At5g64460 Phosphoglycerate mutase-like protein 1 in Arabidopsis thaliana

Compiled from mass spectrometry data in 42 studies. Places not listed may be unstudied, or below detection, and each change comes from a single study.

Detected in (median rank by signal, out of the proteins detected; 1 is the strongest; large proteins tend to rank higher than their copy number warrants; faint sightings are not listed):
• cultured cells [no. 1500 of 5100 (2 studies, 1200 to 1700)]
• whole plant [no. 1500 of 4600 (5 studies, 870 to 2400)]
• rosette [no. 1300 of 3100 (4 studies, 820 to 2100)]
• seedling [no. 1600 of 4300 (13 studies, middle half 1300 to 1800)]
• cell suspension culture [no. 1700 of 4800 (1 study)]
• leaf [no. 1300 of 2900 (8 studies, middle half 790 to 1500)]
• seedling (Arabidopsis thaliana with Actinacidiphila cocklensis) [no. 1300 of 2400 (1 study)]
• seedling (Arabidopsis thaliana with Actinacidiphila bryophytorum) [no. 1400 of 2400 (1 study)]
• shoot [no. 2100 of 4400 (5 studies, 1400 to 3500)]
• leaf epidermis (Arabidopsis thaliana with Fusarium graminearum) [no. 2000 of 3600 (1 study)]
• leaf epidermis [no. 2200 of 3700 (1 study)]
• mature pollen [no. 2500 of 3700 (1 study)]
• root [no. 2800 of 4800 (3 studies, 2500 to 3400)]

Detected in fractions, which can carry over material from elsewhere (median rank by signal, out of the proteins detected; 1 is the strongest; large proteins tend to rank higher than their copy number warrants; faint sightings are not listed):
• cell suspension culture, soluble fraction [no. 1700 of 6000 (1 study)]

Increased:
• whole seedlings of Arabidopsis thaliana Col-0 grown 3 days in the dark; 72 h white light vs 0 h (etiolated): 2.6-fold (n=3)
• whole seedlings of Arabidopsis thaliana Col-0 grown 3 days in the dark; 96 h white light vs 0 h (etiolated): 3-fold (n=3)

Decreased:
• leaves of 28-day-old Arabidopsis thaliana plants; pNHP1 line vs wild type: 1.8-fold (n=3)
• leaves of 28-day-old Arabidopsis thaliana plants; pNHP2 line vs wild type: 1.7-fold (n=3)
• seedlings of Arabidopsis thaliana Col-0; 150 mM NaCl for 2 days vs untreated, in Col-0: 1.5-fold (n=3)
• Arabidopsis thaliana Col-0 plants; carbon starvation vs control with carbon: 1.6-fold (n=4)

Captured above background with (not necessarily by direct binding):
• streptavidin pull-downs from 7-day-old Arabidopsis thaliana seedlings expressing TurboID-Venus-ROP6 vs streptavidin pull-downs from 7-day-old Arabidopsis thaliana seedlings expressing TurboID-YFP; TurboID-ROP6 pull-down vs TurboID-YFP alone, both mock-treated: quantified only in ROP6 mock (n=3)